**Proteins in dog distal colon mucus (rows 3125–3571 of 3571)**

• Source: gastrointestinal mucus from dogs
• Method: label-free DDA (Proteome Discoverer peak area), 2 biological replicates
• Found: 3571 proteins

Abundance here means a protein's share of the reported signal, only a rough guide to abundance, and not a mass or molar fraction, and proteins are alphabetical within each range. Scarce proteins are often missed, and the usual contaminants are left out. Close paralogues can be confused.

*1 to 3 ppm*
• A0A5F4C262 Ig-like domain-containing protein
• A0A5F4CAA5 Uncharacterized protein
• A0A5F4CIT6 Uncharacterized protein
• AAAS Aladin WD repeat nucleoporin [A0A5F4CC45]
• AARS2 Alanyl-tRNA synthetase 2, mitochondrial [A0A5F4DMV1]
• ABCF3 ATP binding cassette subfamily F member 3 [E2RS26]
• ABRACL ABRA C-terminal like [E2QUY2]
• ACACA Acetyl-CoA carboxylase alpha [A0A5F4CTK8]
• ADAR Adenosine deaminase RNA specific [F1PQB2]
• AFG1L AFG1 like ATPase [F1PD84]
• AIDA Axin interactor, dorsalization associated [E2QVQ1]
• ALG11 GDP-Man:Man(3)GlcNAc(2)-PP-Dol alpha-1,2-mannosyltransferase [E2RR35]
• ANAPC2 Anaphase promoting complex subunit 2 [A0A5F4DE07]
• ANKRD13A Ankyrin repeat domain 13A [F1PS53]
• ANKRD13D Ankyrin repeat domain 13D [A0A5F4CFV6]
• ANKRD44 Ankyrin repeat domain 44 [F1PKJ1]
• ARFGEF3 ARFGEF family member 3 [A0A5F4CZR9]
• ARHGAP12 Rho GTPase activating protein 12 [A0A5F4CWZ2]
• ARHGAP26 Rho GTPase activating protein 26 [A0A5F4CJG7]
• ARHGAP8 Uncharacterized protein [A0A5F4BXH8]
• ARHGEF12 Rho guanine nucleotide exchange factor 12 [A0A5F4CR82]
• ARHGEF37 Rho guanine nucleotide exchange factor 37 [A0A5F4CPW9]
• ASCC3 Activating signal cointegrator 1 complex subunit 3 [A0A5F4C9F7]
• ASMTL Acetylserotonin O-methyltransferase like [F1PKN7]
• ASNS Asparagine synthetase [glutamine-hydrolyzing] [E2RF46]
• ATAD2B ATPase family AAA domain containing 2B [F1P871]
• ATG16L1 Autophagy related 16 like 1 [A0A5F4CWF5]
• ATG2A Autophagy related 2A [J9P8S8]
• ATP9A Phospholipid-transporting ATPase [F1PGM6]
• ATXN2L Ataxin 2 like [A0A5F4CB21]
• BAG6 BCL2 associated athanogene 6 [J9NYU4]
• BCAR3 BCAR3 adaptor protein, NSP family member [A0A5F4CE57]
• BIRC6 Baculoviral IAP repeat containing 6 [F1PN38]
• BNIP1 BCL2 interacting protein 1 [E2QRY7]
• BORCS5 BLOC-1 related complex subunit 5 [J9P7H0]
• BTAF1 B-TFIID TATA-box binding protein associated factor 1 [A0A5F4C441]
• C12H6orf120 Chromosome 12 C6orf120 homolog [F1PR38]
• C5 Complement C5 [F1P7J4]
• C5orf34 Chromosome 5 open reading frame 34 [E2RML0]
• CA8 Carbonic anhydrase [A0A5F4DB84]
• CADPS2 Calcium dependent secretion activator 2 [F1PE49]
• CBX1 Chromobox 1 [A0A5F4D7Y7]
• CC2D1A Coiled-coil and C2 domain containing 1A [E2QX33]
• CCDC51 Coiled-coil domain containing 51 [E2RMH7]
• CCZ1 Uncharacterized protein [A0A5F4CB89]
• CD151 Tetraspanin [E2RPA8]
• CDC40 Cell division cycle 40 [E2RSW2]
• CENPV Centromere protein V [F1PH09]
• CHERP Calcium homeostasis endoplasmic reticulum protein [E2RHU5]
• CHKA Choline kinase alpha [A0A5F4D543]
• CHUK Component of inhibitor of nuclear factor kappa B kinase complex [A0A5F4C8D9]
• COG1 Component of oligomeric golgi complex 1 [A0A5F4CMR0]
• COL1A1 Collagen alpha-1(I) chain [F1Q3I5]
• COMMD7 COMM domain containing 7 [J9NSE0]
• CPSF2 Cleavage and polyadenylation specificity factor subunit 2 [E2R496]
• CRBN Cereblon [J9NXB2]
• CSNK1G3 Casein kinase 1 gamma 3 [J9P9W3]
• CTDSP1 CTD small phosphatase 1 [E2RFB6]
• CTDSPL CTD small phosphatase like [A0A5F4CUC3]
• CTR9 CTR9 homolog, Paf1/RNA polymerase II complex component [E2R0D1]
• CUL2 Cullin 2 [A0A5F4D345]
• CWF19L1 CWF19 like 1, cell cycle control [E2RJE9]
• CYB5R1 NADH-cytochrome b5 reductase [E2RF18]
• CYP2W1 Cytochrome P450 family 2 subfamily W member 1 [A0A5F4CE48]
• CYP8B1 Cytochrome P450 family 8 subfamily B member 1 [E2RI38]
• DARS2 Aspartyl-tRNA synthetase 2, mitochondrial [F1PD07]
• DCAF7 DDB1 and CUL4 associated factor 7 [E2REP1]
• DDC Dopa decarboxylase [A0A5F4BWN5]
• DENR Density-regulated protein [A0A5F4C8Q0]
• DHRS9 Dehydrogenase/reductase 9 [E2RT27]
• DHX36 DEAH-box helicase 36 [A0A5F4BZ84]
• DIAPH2 Diaphanous related formin 2 [F1Q1Q1]
• DICER1 Dicer 1, ribonuclease III [A0A5F4CL33]
• DIDO1 Death inducer-obliterator 1 [F1PLS2]
• DIS3 DIS3 homolog, exosome endoribonuclease and 3'-5' exoribonuclease [A0A5F4C0Q6]
• DLA-79 Ig-like domain-containing protein [A0A5F4CV85]
• DOCK7 Dedicator of cytokinesis 7 [J9NWP4]
• DST Dystonin [A0A5F4D127]
• DYNLT1 Dynein light chain Tctex-type 1 [E2RSJ7]
• E2RJB9 J domain-containing protein
• ECSIT ECSIT signalling integrator [E2RB15]
• EEF2K Eukaryotic elongation factor 2 kinase [E2RIJ6]
• ELMO2 Engulfment and cell motility 2 [A0A5F4C2P8]
• ELP1 Elongator complex protein 1 [F1Q372]
• EML3 EMAP like 3 [E2R680]
• ENPP1 Ectonucleotide pyrophosphatase/phosphodiesterase 1 [F1PJP0]
• ENPP4 Ectonucleotide pyrophosphatase/phosphodiesterase 4 [F1P9H3]
• EPB41 Protein 4.1 [A0A5F4D0P1]
• EPHA2 EPH receptor A2 [A0A5F4D0D2]
• EPS15L1 Epidermal growth factor receptor pathway substrate 15 like 1 [A0A5F4CMK1]
• EXOC5 Exocyst complex component 5 [E2RAC9]
• EXOC8 Exocyst complex component 8 [E2R5F1]
• EXOSC6 Exosome component 6 [A0A5F4C2C3]
• EYA2 Eyes absent homolog [A0A5F4DGK2]
• EYA3 Eyes absent homolog [A0A5F4DDA6]
• FAM118B Family with sequence similarity 118 member B [A0A5F4CRC6]
• FAM13A Family with sequence similarity 13 member A [A0A5F4C8K7]
• FAM151B Family with sequence similarity 151 member B [F1P9Q7]
• FAM50A Family with sequence similarity 50 member A [E2R0M3]
• FAM83H Family with sequence similarity 83 member H [J9P7P6]
• FBXO7 F-box protein 7 [A0A5F4C3N6]
• FCGRT Fc fragment of IgG receptor and transporter [E2R0L6]
• FEN1 Flap endonuclease 1 [J9PB88]
• FHOD1 Formin homology 2 domain containing 1 [E2RF01]
• FKBP15 Peptidylprolyl isomerase [A0A5F4DHQ2]
• FRG1 FSHD region gene 1 [J9NVQ4]
• FRYL FRY like transcription coactivator [A0A5F4CCM7]
• FSCN1 Fascin actin-bundling protein 1 [F1PYU3]
• FSD1L Fibronectin type III and SPRY domain containing 1 like [A0A5F4DBR3]
• FXR1 FMR1 autosomal homolog 1 [F6XQE7]
• GAB2 GRB2 associated binding protein 2 [E2RBP6]
• GAN Gigaxonin [E2RQK0]
• GBA2 Glucosylceramidase beta 2 [J9P6J8]
• GEN1 GEN1 Holliday junction 5' flap endonuclease [A0A5F4BVT2]
• GID8 GID complex subunit 8 homolog [E2RM72]
• GIGYF2 GRB10 interacting GYF protein 2 [J9P2G6]
• GJB1 Gap junction protein [E2QYR1]
• GLG1 Golgi glycoprotein 1 [A0A5F4CHY5]
• GNPAT Dihydroxyacetone phosphate acyltransferase [A0A5F4BP29]
• GNPTAB N-acetylglucosamine-1-phosphate transferase subunits alpha and beta [A0A5F4CBF9]
• GOLGA4 Golgin A4 [A0A5F4C7D3]
• GOLGA7 Golgin A7 [E2R2A1]
• GPAT3 Glycerol-3-phosphate acyltransferase 3 [E2RRI3]
• GRK2 G protein-coupled receptor kinase [E2R5J6]
• GTPBP1 GTP binding protein 1 [A0A5F4D7N5]
• HACE1 HECT domain and ankyrin repeat containing E3 ubiquitin protein ligase 1 [A0A5F4BUG5]
• HDGFL2 HDGF like 2 [F1Q4K4]
• HEATR5B HEAT repeat containing 5B [E2R1A5]
• HECTD3 HECT domain E3 ubiquitin protein ligase 3 [A0A5F4C204]
• HEXIM1 HEXIM P-TEFb complex subunit 1 [F1PRR3]
• HGS Hepatocyte growth factor-regulated tyrosine kinase substrate [A0A5F4BRN0]
• HIF1AN Hypoxia inducible factor 1 subunit alpha inhibitor [E2RDK9]
• HNF4A Hepatocyte nuclear factor 4 alpha [A0A5F4BPG2]
• HOOK2 Hook microtubule tethering protein 2 [E2RT26]
• HTT Huntingtin [A0A5F4CIM0]
• IFIT1 Interferon induced protein with tetratricopeptide repeats 1 [F1PGB4]
• IFT122 Intraflagellar transport 122 [A0A5F4CLF5]
• INPP5D Inositol polyphosphate-5-phosphatase D [A0A5F4BTN4]
• IPO11 Importin 11 [A0A5F4C6X9]
• ITIH5 Inter-alpha-trypsin inhibitor heavy chain 5 [J9P1T3]
• ITPRID2 ITPR interacting domain containing 2 [A0A5F4D6J6]
• J9NTK7 V-type proton ATPase subunit G
• J9P1Q6 OGFr_N domain-containing protein
• JAK1 Tyrosine-protein kinase [F1PIY7]
• JPT2 Jupiter microtubule associated homolog 2 [A0A5F4CF78]
• KDM1A Lysine-specific histone demethylase [E2RNL9]
• KDM3B Lysine demethylase 3B [A0A5F4C9S0]
• KIAA0513 [A0A5F4BXR9]
• KIF23 Kinesin-like protein [A0A5F4CYY3]
• KYAT1 Kynurenine aminotransferase 1 [E2RQD3]
• LAMTOR5 Uncharacterized protein [A0A5F4BTY5]
• LEMD2 LEM domain containing 2 [E2RKL5]
• LGALSL Galectin [J9P3N4]
• LIG3 DNA ligase [E2RNT6]
• LMAN2L Lectin, mannose binding 2 like [E2RDW4]
• LOC489591 Protein kinase domain-containing protein [J9NTS7]
• LOC491239 Uncharacterized protein [H9GWI8]
• LOC608096 CS domain-containing protein [H9GW63]
• LOC610304 Uncharacterized protein [E2REA7]
• LPXN Leupaxin [A0A5F4CNT5]
• LTN1 Listerin E3 ubiquitin protein ligase 1 [A0A5F4DCA1]
• LUC7L2 Uncharacterized protein [E2QTS3]
• LYAR Ly1 antibody reactive [E2RHX1]
• MAD2L1 HORMA domain-containing protein [E2R3U8]
• MAN2C1 Mannosidase alpha class 2C member 1 [A0A5F4CC03]
• MAP3K5 Mitogen-activated protein kinase kinase kinase 5 [A0A5F4CRX2]
• MAPK8IP3 Mitogen-activated protein kinase 8 interacting protein 3 [A0A5F4CS53]
• MCM5 DNA helicase [F1P8U8]
• METAP1 Methionine aminopeptidase [F1PSB4]
• MFSD6 Major facilitator superfamily domain containing 6 [A0A5F4DGD7]
• MGAT4B Alpha-1,3-mannosyl-glycoprotein 4-beta-N-acetylglucosaminyltransferase B [A0A5F4CQE7]
• MIPEP Mitochondrial intermediate peptidase [F1PWG7]
• MLST8 MTOR associated protein, LST8 homolog [A0A5F4DF74]
• MMS19 MMS19 homolog, cytosolic iron-sulfur assembly component [A0A5F4BRB2]
• MOSPD2 Motile sperm domain containing 2 [J9P8X4]
• MRPL35 Mitochondrial ribosomal protein L35 [E2R757]
• MRPL38 Mitochondrial ribosomal protein L38 [E2REH6]
• MRPL55 Mitochondrial ribosomal protein L55 [E2RDI6]
• MRPS30 Mitochondrial ribosomal protein S30 [E2RMS4]
• MRRF Mitochondrial ribosome recycling factor [J9P265]
• MTOR Serine/threonine-protein kinase mTOR [A0A5F4C3W4]
• MTPAP Mitochondrial poly(A) polymerase [E2RCU9]
• N4BP1 NEDD4 binding protein 1 [F1PEH6]
• NAA35 N(alpha)-acetyltransferase 35, NatC auxiliary subunit [E2RLB1]
• NADK NAD kinase [E2R4Z6]
• NAE1 NEDD8-activating enzyme E1 regulatory subunit [A0A5F4BX81]
• NBEAL1 Neurobeachin like 1 [E2RM94]
• NCK1 Cytoplasmic protein [E2RHV6]
• NCK2 Cytoplasmic protein [E2RPY6]
• NDRG3 NDRG family member 3 [A0A5F4D1A9]
• NDUFAF3 NADH:ubiquinone oxidoreductase complex assembly factor 3 [F6USE4]
• NECAP2 NECAP endocytosis associated 2 [E2QYI2]
• NEK7 NIMA related kinase 7 [A0A5F4CY21]
• NELFB Negative elongation factor complex member B [E2QX13]
• NELFCD Negative elongation factor complex member C/D [A0A5F4CI11]
• NENF Neudesin neurotrophic factor [F1PUL1]
• NFS1 Aminotran_5 domain-containing protein [F1PAY2]
• NID1 Nidogen 1 [A0A5F4DDK7]
• NQO2 N-ribosyldihydronicotinamide:quinone reductase 2 [F1PN25]
• NRBP1 Nuclear receptor binding protein 1 [E2REI7]
• NUAK2 NUAK family kinase 2 [F1PEE7]
• NUFIP2 Nuclear FMR1 interacting protein 2 [F1PLD7]
• NUP107 Nuclear pore complex protein [A0A5F4DH84]
• NUP160 Nucleoporin 160 [F1PAZ3]
• NUP188 Nucleoporin 188 [F1PCA6]
• NUP54 Nucleoporin 54 [A0A5F4D851]
• ODR4 Odr-4 GPCR localization factor homolog [E2QSA1]
• OPTN Optineurin [A0A5F4CYB1]
• OTUD7A OTU deubiquitinase 7A [A0A5F4C8W4]
• P4HA1 Prolyl 4-hydroxylase subunit alpha 1 [A0A5F4D8F3]
• P4HA2 Prolyl 4-hydroxylase subunit alpha 2 [F1PTP6]
• PARN Poly(A)-specific ribonuclease [A0A5F4BS31]
• PBXIP1 PBX homeobox interacting protein 1 [E2RQK2]
• PCM1 Pericentriolar material 1 [A0A5F4CLF8]
• PCNP PEST proteolytic signal containing nuclear protein [E2RNA3]
• PDE12 Phosphodiesterase 12 [E2R412]
• PDP1 Pyruvate dehyrogenase phosphatase catalytic subunit 1 [F1PKC5]
• PDPK1 3-phosphoinositide dependent protein kinase 1 [A0A5F4CRF8]
• PDPR Pyruvate dehydrogenase phosphatase regulatory subunit [F1P7E6]
• PDS5B PDS5 cohesin associated factor B [A0A5F4CXV7]
• PEX19 Peroxisomal biogenesis factor 19 [A0A5F4D2V8]
• PHKB Phosphorylase b kinase regulatory subunit [F1PX65]
• PIEZO2 Piezo-type mechanosensitive ion channel component [F1PRG3]
• PIGG Phosphatidylinositol glycan anchor biosynthesis class G [A0A5F4DD87]
• PIGO Phosphatidylinositol glycan anchor biosynthesis class O [E2RLM5]
• PITPNM1 Phosphatidylinositol transfer protein membrane associated 1 [A0A5F4DK70]
• PLCB4 1-phosphatidylinositol 4,5-bisphosphate phosphodiesterase [A0A5F4CWM5]
• PLCL2 Phosphoinositide phospholipase C [A0A5F4BR54]
• PLEK2 Pleckstrin 2 [A0A5F4C4T4]
• PLOD2 Procollagen-lysine,2-oxoglutarate 5-dioxygenase 2 [A0A5F4DAB5]
• PLPP6 Phospholipid phosphatase 6 [F1PUW1]
• PLXNB1 Plexin B1 [A0A5F4CI70]
• PMPCA Peptidase, mitochondrial processing alpha subunit [F1PF09]
• PNLIP Triacylglycerol lipase [F1PHZ2]
• PNPLA7 Patatin like phospholipase domain containing 7 [E2QXW6]
• POGLUT1 Protein O-glucosyltransferase 1 [J9NY50]
• POLB DNA polymerase [F1PKP7]
• POLE3 DNA polymerase epsilon 3, accessory subunit [J9P0Z6]
• POLR2B DNA-directed RNA polymerase subunit beta [A0A5F4C8L7]
• POLR2G RNA polymerase II subunit G [F1PT38]
• POLRMT DNA-directed RNA polymerase [F1PCF7]
• PPIG Peptidylprolyl isomerase G [J9PAE8]
• PPP4R1 Protein phosphatase 4 regulatory subunit 1 [A0A5F4CUI8]
• PPP4R3A Protein phosphatase 4 regulatory subunit 3A [A0A5F4BW69]
• PPP6R1 Protein phosphatase 6 regulatory subunit 1 [F1PPP3]
• PRKAB1 Protein kinase AMP-activated non-catalytic subunit beta 1 [E2RH75]
• PRKD2 Serine/threonine-protein kinase [A0A5F4C179]
• PRPF4 Pre-mRNA processing factor 4 [F1PZB0]
• PRPF4B Pre-mRNA processing factor 4B [A0A5F4CCY3]
• PSAT1 Phosphoserine aminotransferase [J9JHU3]
• PTK2B Protein tyrosine kinase 2 beta [E2QTG4]
• PTP4A1 Protein tyrosine phosphatase 4A1 [A0A5F4CSE7]
• PTPN6 Tyrosine-protein phosphatase non-receptor type [E2RFR8]
• PTPRK Protein tyrosine phosphatase receptor type K [A0A5F4C0W5]
• PUM1 Pumilio RNA binding family member 1 [A0A5F4C216]
• PUM2 Pumilio RNA binding family member 2 [A0A5F4D275]
• RAB22A Ras-related protein Rab-22A [F1P864]
• RAB31 RAB31, member RAS oncogene family [A0A5F4CRM8]
• RAB3GAP1 RAB3 GTPase activating protein catalytic subunit 1 [J9NVN6]
• RABGEF1 RAB guanine nucleotide exchange factor 1 [A0A5F4DBP3]
• RABGGTA Rab geranylgeranyltransferase subunit alpha [F1PIE1]
• RALGAPB Ral GTPase activating protein non-catalytic beta subunit [A0A5F4CK35]
• RANGAP1 Ran GTPase activating protein 1 [J9NZ28]
• RASAL2 RAS protein activator like 2 [A0A5F4BUL7]
• RBM15 RNA binding motif protein 15 [J9PBG8]
• RBM17 RNA binding motif protein 17 [E2RMQ0]
• RBM27 Uncharacterized protein [A0A5F4C594]
• RBM5 RNA binding motif protein 5 [E2QUP3]
• RFC2 Replication factor C subunit 2 [F6ULR2]
• RFX1 Regulatory factor X1 [E2R2T9]
• RIC8B RIC8 guanine nucleotide exchange factor B [F1PHI1]
• RMND1 Required for meiotic nuclear division 1 homolog [F6V0X3]
• RNASEL Ribonuclease L [A0A5F4CXG4]
• RNF20 E3 ubiquitin protein ligase [F6XUF9]
• RNF40 E3 ubiquitin protein ligase [A0A5F4CLI5]
• RRAGC Ras related GTP binding C [E2QY04]
• RUFY1 RUN and FYVE domain containing 1 [A0A5F4DF34]
• SART3 Spliceosome associated factor 3, U4/U6 recycling protein [A0A5F4D1W8]
• SCAF11 SR-related CTD associated factor 11 [E2RKG5]
• SCAF4 SR-related CTD associated factor 4 [A0A5F4BWZ2]
• SCLY Selenocysteine lyase [A0A5F4BZP4]
• SEL1L3 SEL1L family member 3 [A0A5F4CH56]
• SELENOO Selenoprotein O [A0A5F4DBV3]
• SETD2 SET domain containing 2, histone lysine methyltransferase [A0A5F4DCK3]
• SFRP1 Secreted frizzled related protein 1 [F1PQL6]
• SHC1 SHC adaptor protein 1 [A0A5F4DES7]
• SHTN1 Shootin 1 [A0A5F4C202]
• SIGMAR1 Sigma non-opioid intracellular receptor 1 [J9P813]
• SIN3A SIN3 transcription regulator family member A [F1PH07]
• SLC12A7 Solute carrier family 12 member 7 [F1PKH1]
• SLC30A6 Solute carrier family 30 member 6 [F1PPK7]
• SLC34A2 Solute carrier family 34 member 2 [E2R9H5]
• SLC39A14 Solute carrier family 39 member 14 [A0A5F4BX70]
• SLTM SAFB like transcription modulator [E2R8E1]
• SMAD2 Mothers against decapentaplegic homolog [A0A5F4CVU9]
• SMARCC2 SWI/SNF related, matrix associated, actin dependent regulator of chromatin subfamily c member 2 [A0A5F4CY98]
• SMARCD1 SWI/SNF related, matrix associated, actin dependent regulator of chromatin, subfamily d, member 1 [A0A5F4CAI1]
• SMARCD2 SWI/SNF related, matrix associated, actin dependent regulator of chromatin, subfamily d, member 2 [A0A5F4CTH6]
• SMARCE1 SWI/SNF related, matrix associated, actin dependent regulator of chromatin, subfamily e, member 1 [A0A5F4CCL6]
• SNX6 Sorting nexin [F1PFD0]
• SOD3 Superoxide dismutase [F1PAS8]
• SON Uncharacterized protein [E2RRP5]
• SREK1 Splicing regulatory glutamic acid and lysine rich protein 1 [J9P0H2]
• STAT5A Signal transducer and activator of transcription [A0A5F4D4L1]
• STAT5B Signal transducer and activator of transcription [F1PNW8]
• STK38 Non-specific serine/threonine protein kinase [E2RA10]
• STX18 Syntaxin 18 [E2RGW4]
• STYK1 Serine/threonine/tyrosine kinase 1 [F1PAC4]
• TAOK2 TAO kinase 2 [A0A5F4CRT8]
• TBC1D17 TBC1 domain family member 17 [A0A5F4BV15]
• TBL1X Uncharacterized protein [A0A5F4C4I0]
• TBL1XR1 Transducin beta like 1 X-linked receptor 1 [E2R263]
• TCAP Titin cap protein [B5RHI0]
• TDRD7 Tudor domain-containing protein 7 [A0A0A0MPB0]
• TFCP2L1 Transcription factor CP2 like 1 [F1PCX4]
• THOC1 THO complex 1 [E2RNV0]
• THOC5 THO complex 5 [A0A5F4C7D9]
• TIMM21 Translocase of inner mitochondrial membrane 21 [A0A5F4BUQ9]
• TIMM29 Translocase of inner mitochondrial membrane 29 [E2RJ67]
• TLN2 Talin 2 [A0A5F4CMY3]
• TMEM168 Transmembrane protein 168 [E2R3F5]
• TOR1A Torsin [F6V735]
• TOR1B Torsin [F1PD54]
• TRADD TNFRSF1A associated via death domain [E2REX3]
• TRAF2 TNF receptor-associated factor [F6XG92]
• TRIM14 Tripartite motif containing 14 [F1PSY9]
• TRIR Telomerase RNA component interacting RNase [J9P5D0]
• TRMT10C tRNA methyltransferase 10C, mitochondrial RNase P subunit [J9P019]
• TSG101 Tumor susceptibility 101 [E2RGP6]
• TTC37 Tetratricopeptide repeat domain 37 [F1Q2K9]
• UACA Uveal autoantigen with coiled-coil domains and ankyrin repeats [A0A5F4C049]
• UBAP2L Ubiquitin associated protein 2 like [A0A5F4CXZ5]
• UBR1 E3 ubiquitin-protein ligase [A0A5F4DJ66]
• USP25 Ubiquitin specific peptidase 25 [J9P3Q0]
• UTRN Utrophin [F1P8F3]
• VANGL1 Vang-like protein [F1Q1G9]
• VPS13D Vacuolar protein sorting 13 homolog D [A0A5F4DNM7]
• VPS18 VPS18 core subunit of CORVET and HOPS complexes [E2RAT8]
• VPS26C VPS26 endosomal protein sorting factor C [A0A5F4CQA7]
• VPS33A Uncharacterized protein [E2R7K6]
• VPS33B VPS33B late endosome and lysosome associated [A0A5F4D2W9]
• VPS45 Vacuolar protein sorting 45 homolog [F6Y241]
• VPS50 VPS50 subunit of EARP/GARPII complex [F1P9G6]
• VPS53 VPS53 subunit of GARP complex [E2R1D2]
• WDR11 WD repeat domain 11 [F1PUH1]
• WDR13 WD repeat domain 13 [F6Y689]
• WTAP WT1 associated protein [E2RS71]
• WWP2 E3 ubiquitin-protein ligase [A0A5F4C7A5]
• XPO6 Exportin 6 [A0A5F4BYH0]
• YARS2 Tyrosine--tRNA ligase [A0A5F4CJI3]
• YIPF3 Yip1 domain family member 3 [E2RH62]
• YTHDF3 YTH N6-methyladenosine RNA binding protein 3 [E2QUQ8]
• ZCCHC8 Zinc finger CCHC-type containing 8 [A0A5F4D890]
• ZFR Zinc finger RNA binding protein [A0A5F4CRV8]
• ZNRD2 Zinc ribbon domain containing 2 [A0A5F4CM14]

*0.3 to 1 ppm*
• A0A5F4D946 Ig-like domain-containing protein
• AGFG1 ArfGAP with FG repeats 1 [F1PLH5]
• AKT1 Non-specific serine/threonine protein kinase [A0A5F4BYE3]
• ALG12 Mannosyltransferase [A0A5F4CJW9]
• ANKRD17 Ankyrin repeat domain 17 [A0A5F4D6P8]
• ANKS1A Ankyrin repeat and sterile alpha motif domain containing 1A [A0A5F4D6K3]
• ARHGEF18 Uncharacterized protein [F1P9G9]
• BTNL2 Butyrophilin like 2 [F1PLW7]
• C8B Complement C8 beta chain [E2R141]
• CLCN3 Chloride channel protein [A0A5F4CUA6]
• CLPTM1L CLPTM1 like [E2QUF8]
• CLTB Clathrin light chain [A0A5F4D2Q2]
• COA1 Cytochrome c oxidase assembly factor 1 homolog [J9NSM1]
• CRYZL1 PKS_ER domain-containing protein [A0A5F4C5C7]
• CSNK1E Casein kinase 1 epsilon [A0A5F4CST1]
• DCAKD Dephospho-CoA kinase domain containing [J9JHQ3]
• DDAH1 Dimethylarginine dimethylaminohydrolase 1 [A0A5F4D949]
• DDX41 DEAD-box helicase 41 [E2R052]
• DHX32 DEAH-box helicase 32 (putative) [F1PER1]
• DNAJC16 DnaJ heat shock protein family (Hsp40) member C16 [F1PZP2]
• DNASE1 Deoxyribonuclease [A0A5F4CMD4]
• E2QXN9 CBS domain-containing protein
• E2RPL3 Glyco_tran_28_C domain-containing protein
• ECE1 Endothelin converting enzyme 1 [F1PK66]
• ELAC2 ElaC ribonuclease Z 2 [A0A5F4CLL9]
• EML6 EMAP like 6 [F1PX92]
• ETV2 ETS variant 2 [A0A5F4CCV8]
• FAT1 FAT atypical cadherin 1 [A0A5F4BVF0]
• FBXO3 F-box protein 3 [E2RF04]
• FKBP11 Peptidylprolyl isomerase [A0A5F4BZ76]
• FOXO3 Forkhead box O3 [F1PD83]
• GAB1 GRB2 associated binding protein 1 [F1P7F6]
• GUCA1B Guanylate cyclase activator 1B [F1PBB7]
• HECTD1 HECT domain E3 ubiquitin protein ligase 1 [E2RGH9]
• HELZ2 Helicase with zinc finger 2 [E2RBM4]
• HMBS Hydroxymethylbilane synthase [A0A5F4BPI0]
• HSPA14 Heat shock protein family A (Hsp70) member 14 [A0A5F4CL90]
• IGFALS Insulin like growth factor binding protein acid labile subunit [A0A5F4D9Y6]
• ITPKA Kinase [E2RP93]
• KIAA0319L KIAA0319 like [F6XGU5]
• KIAA1671 [F1PWQ4]
• LANCL2 LanC like 2 [F1PEY8]
• LARP7 La ribonucleoprotein domain family member 7 [E2QW27]
• LGALS8 Galectin [A0A5F4DK54]
• LOC608294 ANK_REP_REGION domain-containing protein [H9GWX7]
• LRRC40 Leucine rich repeat containing 40 [F1P6U7]
• LRRC57 Uncharacterized protein [F1PZU7]
• MAP3K2 Mitogen-activated protein kinase kinase kinase 2 [E2RN16]
• MBLAC2 Metallo-beta-lactamase domain containing 2 [J9NVD1]
• MCM6 DNA helicase [E2RD79]
• MICALL2 MICAL like 2 [J9NZW2]
• MRPL47 Mitochondrial ribosomal protein L47 [E2QXX0]
• MTMR6 Myotubularin related protein 6 [A0A5F4C8R5]
• MVD Diphosphomevalonate decarboxylase [E2QYJ9]
• NAA16 N(alpha)-acetyltransferase 16, NatA auxiliary subunit [A0A5F4BQ54]
• NDUFAF1 NADH:ubiquinone oxidoreductase complex assembly factor 1 [A0A5F4BXQ6]
• OASL 2'-5' oligoadenylate synthetase-like 1 [Q2KM15]
• PACC1 Transmembrane protein 206 [E2RTL9]
• PARP9 Poly(ADP-ribose) polymerase family member 9 [A0A5F4BSE5]
• PEAK1 Pseudopodium enriched atypical kinase 1 [E2QUM4]
• PHKA1 Phosphorylase b kinase regulatory subunit [E2RT46]
• PIK3R1 Phosphoinositide-3-kinase regulatory subunit 1 [A0A5F4BQR4]
• PPWD1 Peptidylprolyl isomerase domain and WD repeat containing 1 [E2RIS6]
• RALGAPA2 Ral GTPase activating protein catalytic alpha subunit 2 [A0A5F4D5L0]
• RBM26 RNA binding motif protein 26 [F1P7R9]
• RICTOR RPTOR independent companion of MTOR complex 2 [A0A5F4CY45]
• RPL35 Ribosomal protein L35 [A0A5F4D4E3]
• RPS21 40S ribosomal protein S21 [E2RCL4]
• SEMA4B Semaphorin 4B [F1P9X6]
• SMC4 Structural maintenance of chromosomes protein [E2RCX4]
• SMPD2 Sphingomyelin phosphodiesterase 2 [E2RQN3]
• SORBS2 Sorbin and SH3 domain containing 2 [A0A5F4BUG8]
• STARD7 StAR related lipid transfer domain containing 7 [F1PW63]
• STX17 Syntaxin 17 [A0A5F4DCF8]
• STX8 Syntaxin 8 [F1PSP3]
• SYNM Synemin [A0A5F4CX88]
• TBC1D9B TBC1 domain family member 9B [A0A5F4BSW1]
• TERF2 Telomeric repeat-binding factor [A0A5F4C7A3]
• TRAPPC11 Trafficking protein particle complex 11 [A0A5F4DBR4]
• TRAPPC13 Trafficking protein particle complex 13 [A0A5F4DJ10]
• TTC39C Tetratricopeptide repeat domain 39C [E2RA65]
• ULK3 Unc-51 like kinase 3 [F1P6D2]
• USP3 Ubiquitin carboxyl-terminal hydrolase [E2QZQ0]
• VPS26B VPS26, retromer complex component B [J9P516]
• WDR44 WD repeat domain 44 [A0A5F4BQS2]
• YTHDC2 YTH domain containing 2 [E2QZR7]

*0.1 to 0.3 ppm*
• FTO Alpha-ketoglutarate-dependent dioxygenase FTO [A0A5F4CFU9]
• MMGT1 Uncharacterized protein [A0A5F4CMF4]
• SYNE1 Spectrin repeat containing nuclear envelope protein 1 [J9P7I2]
• TXNDC12 Thioredoxin domain containing 12 [J9P1H9]
• USP48 Ubiquitin specific peptidase 48 [A0A5F4CCM4]

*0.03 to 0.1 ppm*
• CDX1 Caudal type homeobox 1 [E2RKQ8]